## Pno1 RNA-binding protein PNO1, Mus musculus

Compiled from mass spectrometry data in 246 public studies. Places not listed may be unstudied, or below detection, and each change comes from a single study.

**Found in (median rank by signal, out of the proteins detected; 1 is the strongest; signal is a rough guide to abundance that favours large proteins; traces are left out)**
CGR8 cells; rank 870 of 6000 (1 study)
immortalized macrophages; rank 840 of 3400 (2 studies, 440 to 1200)
MH22a cells; rank 1200 of 6300 (1 study)
MEF cells; rank 1100 of 5100 (1 study)
BV-2 cells; rank 1300 of 6200 (3 studies, 430 to 1500)
IMG microglial cells; rank 1500 of 7700 (2 studies, 1400 to 1500)
N9 microglia; rank 1300 of 6300 (1 study)
activated B cells; rank 1600 of 7800 (2 studies, 920 to 2300)
retinal progenitor cells; rank 1300 of 4700 (1 study)
pluripotent stem cells; rank 1600 of 7000 (1 study)
activated CD4+ T cells; rank 1300 of 4600 (2 studies, 840 to 1800)
embryonic stem cells; rank 1400 of 4900 (26 studies, middle half 1000 to 1700)
small cell lung cancer cells; rank 1600 of 5700 (1 study)
muscle satellite cells; rank 1100 of 2700 (1 study)
C2C12 myotubes; rank 1300 of 3600 (1 study)
Hepa 1-6 cells; rank 1700 of 6100 (2 studies, 1400 to 1900)
NIH-3T3 cells; rank 1600 of 5700 (5 studies, 1400 to 2900)
CD8+ T cells; rank 1700 of 6500 (14 studies, middle half 1400 to 2200)
BMA3.1A7 cells; rank 1600 of 5500 (1 study)
T cells; rank 1900 of 7400 (1 study)
gastruloids; rank 1600 of 5000 (1 study)
Pfa1 embryonic fibroblasts; rank 1000 of 1900 (1 study)
CD4+ T cells; rank 1900 of 7100 (6 studies, 1300 to 4500)
pancreatic cancer organoids; rank 1700 of 5100 (1 study)
embryo; rank 1800 of 5700 (1 study)
naive CD4+ T cells; rank 1700 of 4500 (1 study)
cytotoxic T cells; rank 2000 of 6600 (5 studies, 1600 to 2300)
blood progenitor cells; rank 2300 of 8300 (1 study)
paw skin; rank 2100 of 6900 (2 studies, 1800 to 2500)
lung adenocarcinoma cells; rank 1900 of 5500 (1 study)
spinal cord neural stem cells; rank 1900 of 5400 (1 study)
muscle stem cells; rank 2100 of 6900 (1 study)
tenocytes; rank 2100 of 6200 (1 study)
T-cell blasts; rank 1700 of 4100 (1 study)
embryonic fibroblasts; rank 2100 of 6400 (19 studies, middle half 1700 to 2700)
pre-B cells; rank 1500 of 3100 (1 study)
E0771 cells; rank 2100 of 6000 (1 study)
neural stem cells; rank 2100 of 6000 (2 studies, 960 to 3300)
Ba/F3 cells; rank 1900 of 4900 (3 studies, 1700 to 2000)
NSC-34 cells; rank 2200 of 6300 (1 study)
Pfa1 cells; rank 1800 of 4100 (1 study)
primary myoblasts; rank 2000 of 5000 (2 studies, 1700 to 2300)
Neuro-2a cells; rank 2000 of 5200 (4 studies, 1300 to 2500)
head; rank 2200 of 5800 (1 study)
immortalized bone marrow-derived macrophages; rank 1900 of 4300 (4 studies, 1700 to 2000)
kidney medullary cells; rank 1900 of 4200 (1 study)
lung tumor-derived cells; rank 1300 of 2000 (1 study)
natural killer cells; rank 2000 of 4600 (2 studies, 1100 to 2900)
LM3 cells; rank 2300 of 5800 (1 study)
J774A.1 cells; rank 2300 of 5900 (1 study)
RAW264.7 cells (Mus musculus with Streptococcus suis); rank 1600 of 2800 (1 study)
intestinal organoids; rank 2300 of 5300 (2 studies, 2100 to 2500)
thymus; rank 2800 of 7900 (2 studies, 2600 to 3100)
neuroblastoma tumor; rank 2900 of 8200 (2 studies, 2500 to 3300)
AML12 cells; rank 2400 of 5800 (2 studies, 2400 to 2500)
spermatocytes; rank 2700 of 7000 (1 study)
spermatogonia; rank 2700 of 7300 (1 study)
naive CD8+ T cells; rank 2200 of 4700 (2 studies, 1800 to 2600)
C2C12 cells; rank 2500 of 6100 (2 studies, 2100 to 2900)
hematopoietic progenitor cells; rank 2600 of 6600 (1 study)
MPC3 cells; rank 1600 of 2500 (1 study)
posterior presomitic mesoderm; rank 2800 of 7400 (1 study)
spinal cord stem cell cultures; rank 2900 of 7700 (1 study)
pancreatic cancer cells; rank 2800 of 7100 (1 study)
Th2 cells; rank 2800 of 7200 (2 studies, 2300 to 3400)
RAW264.7 cells; rank 2400 of 5300 (3 studies, 2400 to 2500)
mammary tumor cells; rank 1700 of 2700 (1 study)
blastocyst; rank 2400 of 5100 (2 studies)
LLC cells; rank 2500 of 5500 (1 study)
somites; rank 3000 of 7500 (1 study)
anterior presomitic mesoderm; rank 3000 of 7500 (1 study)
cancer-associated fibroblasts; rank 2600 of 5500 (1 study)
pancreatic epithelial cells; rank 2600 of 5400 (1 study)
activated splenocytes; rank 2500 of 5000 (1 study)
fibroblasts; rank 2900 of 6400 (2 studies, 1800 to 4000)
Hoxb8 progenitor cells; rank 2600 of 4800 (1 study)
hepatoma cells; rank 3500 of 8600 (1 study)
testis; rank 3400 of 8400 (3 studies, 2700 to 5900)
pancreas; rank 3200 of 7400 (2 studies, 2900 to 3600)
iKras PDAC cells; rank 2700 of 5100 (1 study)
lymph node T cells; rank 3200 of 7000 (1 study)
bone marrow inflammatory monocytes; rank 3100 of 6700 (1 study)
Th17 cells; rank 2600 of 4600 (2 studies, 1600 to 3600)
MIN6 cells; rank 3600 of 8300 (1 study)
Paneth cells; rank 2700 of 4600 (1 study)
colon; rank 4000 of 9400 (2 studies, 2900 to 5000)
marginal zone B cells; rank 2900 of 4900 (1 study)
splenic marginal zone B cells; rank 2900 of 4900 (1 study)
CLU177 cells; rank 2700 of 4100 (1 study)
preCFU-E bone marrow progenitors; rank 2800 of 4400 (1 study)
Paneth cells (Mus musculus with Salmonella enterica); rank 2800 of 4600 (1 study)
MutuDC cells; rank 3400 of 6400 (1 study)
ovary; rank 3700 of 7900 (1 study)
spleen B cells; rank 3300 of 5900 (2 studies, 3100 to 3400)
neocortex; rank 3100 of 5100 (1 study)
AML cells; rank 3200 of 5600 (1 study)
gastric epithelial cells; rank 2900 of 4400 (1 study)
bone marrow; rank 3900 of 7600 (2 studies, 3700 to 4000)
embryo head; rank 3900 of 7400 (1 study)
spinal cord macrophages; rank 4200 of 8400 (1 study)
spleen; rank 4100 of 7800 (6 studies, 2700 to 4700)
intestine; rank 3100 of 4500 (1 study)
hepatocytes; rank 4100 of 7700 (2 studies, 3800 to 4400)
B cells; rank 3800 of 6800 (2 studies, 3400 to 4300)
retina; rank 3600 of 5900 (2 studies, 3300 to 4000)
hippocampal neurons; rank 4200 of 8000 (1 study)
B16 cells; rank 3600 of 5600 (1 study)
γδT17 cells; rank 3700 of 6100 (1 study)
liver; rank 4000 of 7100 (13 studies, middle half 3200 to 4600)
kidney; rank 4500 of 8700 (2 studies, 2300 to 6700)
mIMCD-3 cells; rank 3500 of 5100 (2 studies, 3200 to 3700)
cortical astrocytes; rank 4000 of 6500 (1 study)
glomerulus; rank 4300 of 7400 (2 studies, 3200 to 5300)
B16-F10 cells; rank 4400 of 7400 (1 study)
bone marrow-derived macrophages; rank 4500 of 7100 (4 studies, 3900 to 5400)
round spermatids; rank 4500 of 7000 (1 study)
ML-1 cells; rank 4600 of 7000 (1 study)
large intestine; rank 4800 of 7300 (1 study)
intestinal epithelial cells; rank 4900 of 7300 (1 study)
glomeruli; rank 5900 of 9700 (1 study)
primary neurons; rank 6100 of 9200 (1 study)
visceral adipose tissue; rank 6000 of 8700 (1 study)

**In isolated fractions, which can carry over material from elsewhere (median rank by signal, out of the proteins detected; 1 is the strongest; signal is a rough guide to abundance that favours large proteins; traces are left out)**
pluripotent stem cells, chromatin; rank 440 of 5600 (1 study)
embryonic stem cells, acid-extracted histones; rank 240 of 1200 (1 study)
C2C12 cells, nucleus; rank 560 of 5800 (1 study)
embryonic stem cells, nucleus; rank 740 of 5400 (2 studies, 480 to 990)
embryonic stem cells, mitotic chromosomes; rank 610 of 3100 (1 study)
embryonic stem cells, chromatin; rank 720 of 3400 (6 studies, 410 to 850)
J774 macrophages, light membranes; rank 810 of 3100 (1 study)
stem cells, chromatin; rank 1100 of 4300 (1 study)
C2C12 cells, cytoplasm; rank 1800 of 6900 (1 study)
bone marrow, cytoplasm; rank 1900 of 7300 (1 study)

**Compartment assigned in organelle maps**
nucleus, non-chromatin; E14TG2a cells

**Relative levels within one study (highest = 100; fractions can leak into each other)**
blastocyst 100, morula 56, 8-cell embryo 46, 4-cell embryo 32, down to late 1-cell embryo 1
BV-2 cells 100, microglia 10, cultured microglia 5
paw skin 100, dorsal root ganglion 15

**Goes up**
LPS + IL-4 stimulation vs naive — primary B cells from mouse lymph nodes, activated in culture — 4.4-fold (n=3)
activated vs naive — primary B cells from mouse lymph nodes — 5.5-fold (n=3)
LPS and IL-4 (24 h) vs naive — CD19+ B cells sorted from lymph nodes of adult C57BL/6 mice — 4.1-fold (n=3)
TLR9 ligand added vs none, in wild-type B cells stimulated with anti-IgM and anti-CD40 — splenic CD23+ B cells from mice, purified and stimulated in vitro — 1.3-fold (n=4)
anti-CD40 + IL-4 (40 h) vs naive — B cells purified from lymph nodes of adult C57BL/6 mice — 2.2-fold (n=3)
anti-IgM (40 h) vs naive — B cells purified from lymph nodes of adult C57BL/6 mice — 2-fold (n=3)
anti-IgM + anti-CD40 (40 h) vs naive — B cells purified from lymph nodes of adult C57BL/6 mice — 2.5-fold (n=3)
anti-IgM + anti-CD40 + IL-4 (40 h) vs naive — B cells purified from lymph nodes of adult C57BL/6 mice — 2.4-fold (n=3)
anti-IgM + IL-4 (40 h) vs naive — B cells purified from lymph nodes of adult C57BL/6 mice — 1.8-fold (n=3)
blastocyst vs full-grown oocyte — blastocysts from C57BL/6J female x PWK/PhJ male mice, cultured in vitro from 8-cell embryos vs full-grown oocytes of C57BL/6J female mice — quantified only in Blastocyst (n=2)
leukemia with heterozygous mutant IL7R vs control pro/pre-B cells — sorted CD45-intermediate B220-intermediate IgM-negative pro- and pre-B cell precursors from bone marrow of mice — 1.8-fold (n=3)
leukemia with homozygous mutant IL7R vs control pro/pre-B cells — sorted CD45-intermediate B220-intermediate IgM-negative pro- and pre-B cell precursors from bone marrow of mice — 2-fold (n=3)
T-cadherin siRNA vs control siRNA — C2C12 mouse myotubes — 1.8-fold (n=4)
sorafenib vs DMSO — C2C12 mouse myotubes — 1.6-fold (n=3)
24 h anti-CD3/CD28 activation vs resting, wild type — naive CD4 T cells sorted from lymph nodes of mice — 3.7-fold (n=3)
CD3/CD28 activation for 24 h vs non-stimulated, empty vector — primary CD4+ T cells from mice transduced with an empty vector — 2-fold (n=4)
CD3/CD28 activation for 48 h vs non-stimulated, empty vector — primary CD4+ T cells from mice transduced with an empty vector — 2.1-fold (n=4)
NAE1 knockout vs wild type — activated CD8+ T cells from mice — 1.7-fold (n=4)
CD3/CD28 stimulation for 48 h vs not stimulated, Foxk1 knockout — CD8+ T cells from wild-type mice — 2.3-fold (n=4)
wild-type C. rodentium-attached cells (6 dpi) vs uninfected — EpCAM+ colonic epithelial cells sorted from distal colon of C57BL/6 mice — 1.7-fold (n=3)
CRM12 C. rodentium-attached cells (6 dpi) vs uninfected — EpCAM+ colonic epithelial cells sorted from distal colon of C57BL/6 mice — 1.7-fold (n=3)
CYLD-deficient vs wild-type, day 4 of reprogramming — mouse embryonic fibroblasts and early iPSC colonies during reprogramming with Yamanaka factors — 1.6-fold (n=3)
day 3 vs day 0 of reprogramming, wild-type — mouse embryonic fibroblasts and early iPSC colonies during reprogramming with Yamanaka factors — 2-fold (n=3)
day 3 vs day 0 of reprogramming, CYLD-deficient — mouse embryonic fibroblasts and early iPSC colonies during reprogramming with Yamanaka factors — 2.3-fold (n=3)
serum/LIF steady state vs 2iL ground state — mouse E14Tg2a embryonic stem cells — 1.5-fold (n=3)
Kras G12D induction (doxycycline 24 h) vs uninduced — organic phase (non-RNA-bound) protein fraction (OOPS) of mouse iKras pancreatic ductal adenocarcinoma cells — 1.5-fold (n=8)
liver-specific Lonp1 knockout vs wild type — liver of mice — 2.8-fold (n=3)
24 h activation with anti-CD3/CD28 vs resting, young mice — naive CD4+ T cells purified from spleens of mice — 6.8-fold (n=3)
valinomycin vs vehicle — mouse NIH-3T3 fibroblasts — 1.7-fold (n=3)
Pkp2 conditional knockout vs control — right ventricle of mice — 1.6-fold (n=5)
round spermatids vs late diplotene spermatocytes — sorted male germ cells from mouse testis — 2.4-fold (n=3)

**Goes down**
rapamycin vs no rapamycin, both with anti-IgM + anti-CD40 + IL-4 — primary B cells from mouse lymph nodes, activated in culture — 1.9-fold (n=3)
C. rodentium-attached vs non-attached cells, wild-type infection at 6 dpi — EpCAM+ colonic epithelial cells sorted from distal colon of C57BL/6 mice — 1.6-fold (n=3)
C. rodentium-attached vs non-attached cells, CRM12 infection at 6 dpi — EpCAM+ colonic epithelial cells sorted from distal colon of C57BL/6 mice — 1.4-fold (n=3)
2i + LIF medium vs serum + LIF medium — chromatin purified by SPACE from 46C mouse embryonic stem cells — 1.6-fold (n=2)
Ctu1 knockout vs control, both with 50 nM rapamycin — mouse EPP2 pancreatic cancer cells with doxycycline-induced Cas9 — 1.5-fold (n=5)
Elp3 knockout vs control, both with 50 nM rapamycin — mouse EPP2 pancreatic cancer cells with doxycycline-induced Cas9 — 1.5-fold (n=5)
50 nM rapamycin (40 h) vs DMSO in Ctu1 knockout cells — mouse EPP2 pancreatic cancer cells with doxycycline-induced Cas9 — 1.7-fold (n=5)
50 nM rapamycin (40 h) vs DMSO in Elp3 knockout cells — mouse EPP2 pancreatic cancer cells with doxycycline-induced Cas9 — 1.6-fold (n=5)
day 4 neutrophils vs day 0 progenitors, control cells — neutrophils differentiated from mouse Hoxb8 cells for 4 days vs mouse Hoxb8 cell-derived progenitors, before differentiation — 4.3-fold (n=3)
LPS (6 h) vs untreated — immortalized mouse macrophages (wild type) — 2.7-fold (n=3)
LPS (24 h) vs untreated — immortalized mouse macrophages (wild type) — 2.5-fold (n=3)
LPS (6 h) vs untreated, in MARCKS knockout cells — immortalized mouse macrophages with CRISPR MARCKS knockout — 3.1-fold (n=3)
LPS (24 h) vs untreated, in MARCKS knockout cells — immortalized mouse macrophages with CRISPR MARCKS knockout — 2.7-fold (n=3)
differentiated enterocyte-like state (Wnt inhibition with IWP-2) vs crypt-like state (Wnt stimulation with CHIR99021) — mini-gut organoids grown from mouse Lgr5+ intestinal stem cells in Matrigel — 6.3-fold (n=3)
differentiated (Wnt inhibition, IWP-2) vs crypt-like (Wnt stimulation, CHIR99021) — mini-gut organoids grown in Matrigel from mouse Lgr5+ intestinal stem cells — 6.5-fold (n=3)
CCl4 vs olive oil control — liver of male C57BL/6 mice — 1.6-fold (n=3)
tirapazamine-resistant subline (kept in 5 µM tirapazamine) vs parental line — mouse MH22a hepatoma cells — 1.6-fold (n=3)
postnatal day 5 vs day 2 — oocytes isolated from mouse ovaries — 1.8-fold (n=6)
IFN-γ activation vs resting — phagosomes isolated from RAW264.7 mouse macrophages — 2.4-fold (n=3)

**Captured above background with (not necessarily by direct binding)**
IFT140 pull-down vs GFP control pull-down, in Wdr35 knockout embryos — immunoprecipitates from E11.5 mouse embryos — quantified only in KO IFT140 IP (n=6)
flow-sorted mitotic chromosomes vs mitotic lysate pellet — mitotic lysate pellet of metaphase-arrested mouse E14Tg2a embryonic stem cells — 5-fold (n=3)
FLAG-Trnp1 pull-down vs untagged Trnp1 control — anti-FLAG pull-downs from nuclear extracts of mouse P19 cells expressing Trnp1 — 2.1-fold (n=3)

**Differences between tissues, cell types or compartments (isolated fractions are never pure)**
kidney vs liver, ZT7 — Mus musculus nuclear extract — 2.7-fold lower (n=3)
lung vs liver, ZT7 — Mus musculus nuclear extract — 6.6-fold lower (n=3)
nucleus vs whole cell input — mouse neural stem cells — 1.7-fold higher (n=4)

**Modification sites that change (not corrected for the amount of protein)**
T13 phosphorylation (Q9CPS7): etoposide (0.5 µM, 4 h) vs untreated — mouse embryonic stem cells grown in SILAC medium — 4.9-fold lower (n=2)
T8 phosphorylation (Q9CPS7): JAK2 V617F vs wild-type JAK2, both untreated — mouse Ba/F3 pro-B cells expressing JAK2 — 1.8-fold lower (n=4)